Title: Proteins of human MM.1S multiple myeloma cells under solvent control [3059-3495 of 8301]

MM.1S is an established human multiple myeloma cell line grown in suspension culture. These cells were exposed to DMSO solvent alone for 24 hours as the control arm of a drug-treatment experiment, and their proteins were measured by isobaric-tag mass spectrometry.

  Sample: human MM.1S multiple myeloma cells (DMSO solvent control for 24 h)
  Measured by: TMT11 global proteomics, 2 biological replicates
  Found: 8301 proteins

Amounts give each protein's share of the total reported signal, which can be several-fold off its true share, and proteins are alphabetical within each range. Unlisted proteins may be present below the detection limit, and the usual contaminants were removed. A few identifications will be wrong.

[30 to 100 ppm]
  AAK1
  ABCB7
  ABHD14B
  ABI1
  ACBD6
  ACOX3
  ACSL1
  ACSL5
  ADD2
  AGPAT3
  AHCYL1
  AK1
  AKAP1
  AKNA
  AKR1C3
  ALG5
  AMDHD2
  ANKLE2
  APOBEC3B
  APTX
  ARF6
  ARFGAP1
  ARGLU1
  ARID3A
  ATAD2B
  ATF2
  ATF7IP
  ATG16L1
  ATG2A
  ATG4B
  ATL2
  ATP11C
  ATP7A
  ATPAF1
  AURKB
  AVEN
  B2M
  BAG5
  BAZ2B
  BBX
  BCL10
  BORCS6
  BRCA1
  BRD1
  BRIP1
  BSPRY
  BTF3L4
  BUD23
  C15orf39
  C5orf22
  CAMK2G
  CAMSAP2
  CARS2
  CASP6
  CBR4
  CC2D1B
  CCDC12
  CCDC43
  CCNB2
  CCS
  CD38
  CD59
  CDC123
  CDC23
  CDC42BPA
  CDC45
  CDK13
  CDK9
  CENPC
  CENPH
  CEP152
  CEP250
  CEP55
  CFAP20
  CHCHD4
  CHD2
  CHMP2B
  CHMP4A
  CIAO1
  CIB1
  CIC
  CIZ1
  CLEC16A
  CLPTM1
  CNOT2
  CNOT7
  CNOT9
  CNPY2
  CNPY3
  COA6
  COG6
  COMMD9
  COPS7B
  COPS8
  COX4I1
  COX5B
  CPD
  CPSF4
  CRACR2A
  CRAT
  CRBN
  CRELD2
  CSTF1
  CUTC
  DCAF13
  DCTN3
  DCUN1D5
  DDX20
  DDX28
  DDX51
  DENND1B
  DENR
  DHX34
  DLG1
  DNASE2
  DYRK1A
  ECD
  ECT2
  EIF1AD
  EIF1AX/EIF1AY
  EIF2AK3
  EIF6
  ELF1
  ELMOD2
  EMC2
  EML2
  EPG5
  ERH
  EXOSC6
  FASTKD1
  FBXO22
  FN3KRP
  FNDC3B
  FOXK1
  GALM
  GALNT7
  GCLC
  GET4
  GGA3
  GGCT
  GLTP
  GLUL
  GNPNAT1
  GOLIM4
  GOLPH3L
  GPX4
  GTF2E2
  GTF2H1
  GTSE1
  H1-4
  H3C15
  HDAC4
  HDAC5
  HDHD2
  HDHD5
  HGH1
  HINT2
  HMGA1
  HS1BP3
  HSD17B11
  IBTK
  IFT27
  IKZF1
  IMP3
  IQSEC1
  ISCU
  ITGA8
  JMJD1C
  JPT1
  JPT2
  KIF3B
  LAMTOR1
  LAMTOR5
  LANCL2
  LIN54
  LUZP1
  LYPLAL1
  M6PR
  MAEA
  MAN1B1
  MAP4K4
  MAPRE2
  MARF1
  MARS2
  MASTL
  MBD1
  MBD3
  MBNL1
  MED14
  MED8
  METTL2B
  MFN2
  MGAT1
  MIA2
  MICOS13
  MICU1
  MIER1
  MIS18A
  MKRN2
  MMS22L
  MRPL13
  MRPL2
  MRPL20
  MRPL21
  MRPL38
  MRPL4
  MRPL50
  MRPL53
  MRPL54
  MRPS18B
  MRPS26
  MRPS30
  MT-CO2
  MTMR14
  MYO19
  NAA35
  NCBP2
  NCEH1
  NCK2
  NCOA2
  NCOA3
  NDUFA11
  NDUFB3
  NDUFB6
  NDUFS7
  NELFA
  NFIL3
  NFS1
  NHEJ1
  NIP7
  NOL7
  NOP16
  NOP53
  NOSIP
  NPM3
  NSA2
  NSD3
  NSMCE3
  NTMT1
  NUBP1
  NUCKS1
  NUDT8
  NUGGC
  NUP42
  OARD1
  ODR4
  OFD1
  ORC1
  ORC5
  OSBPL3
  OSGEP
  OTUD7B
  PARP10
  PCCA
  PCCB
  PDCD6
  PEA15
  PGGT1B
  PHC3
  PHF14
  PHF20L1
  PHF6
  PHF8
  PHRF1
  PI4K2B
  PI4KB
  PIGT
  PIP5K1A
  PLEK
  PMS1
  POLR2C
  POLR2G
  POLR3D
  POM121
  PPIL2
  PPP1R16B
  PPP2R5E
  PPP4R3A
  PPT1
  PRCP
  PRKCI
  PRMT9
  PRPF18
  PRPF38A
  PRPF39
  PSMB8
  PSMG2
  PSPH
  PTER
  PTP4A2
  PTPN12
  PUS1
  PYROXD1
  QSOX2
  R3HCC1
  RAB3IP
  RAB5C
  RABEPK
  RAD1
  RAD23A
  RAD54L2
  RALBP1
  RALGAPB
  RANBP9
  RAP2B
  RBPJ
  RCOR1
  RDH13
  RDH14
  RHOT2
  RIOK1
  RLIG1
  RNF113A
  RNF14
  RNF214
  RPF2
  RPIA
  RPL34
  RPP38
  RPS14
  RPS25
  RPS28
  RRAGC
  RXRB
  SAP30BP
  SASH3
  SBNO1
  SCAF1
  SCAMP3
  SFN
  SH2B2
  SHROOM3
  SIK3
  SIL1
  SKA1
  SLAIN1
  SLAMF7
  SLC25A22
  SLC35B2
  SMAP
  SNRPG/SNRPGP15
  SNX12
  SOS1
  SPOUT1
  SPR
  SPTY2D1
  SRP19
  SRSF6
  SSR1
  SSR4
  STAM2
  STAT6
  STBD1
  STEEP1
  STK38
  STK39
  STON2
  STRIP1
  STX18
  STX7
  STXBP1
  SUMO1
  SURF6
  SYNJ1
  TAF4
  TAF5
  TAF6
  TAP1
  TAX1BP1
  TBC1D13
  TBCC
  TCAF1
  TCF20
  TEX264
  TFDP1
  THNSL1
  THOC6
  TIFA
  TIMELESS
  TJP2
  TLK2
  TMA7/TMA7B
  TMEM43
  TMEM63A
  TMX1
  TMX2
  TNIP1
  TOE1
  TOMM34
  TPP1
  TPRKB
  TRADD
  TRAPPC12
  TRAPPC3
  TRIM21
  TRIM24
  TRIM27
  TRIO
  TRIR
  TRMU
  TRNT1
  TSTD1
  TTC33
  TTI1
  TXNDC17
  TYK2
  UBL5
  UGT2B17/UGT2B15
  UNK
  UPF3B
  UVRAG
  VAMP7
  VARS2
  VAT1
  VPS25
  VPS37B
  VPS41
  VPS8
  VRK3
  VTA1
  WASHC2C
  WBP2
  WDR62
  WIPI2
  WTAP
  XPC
  XPNPEP3
  YARS2
  YEATS4
  ZBP1
  ZBTB21
  ZMAT2
  ZMYM4
  ZMYND11
  ZNF106
  ZNF326
  ZSWIM8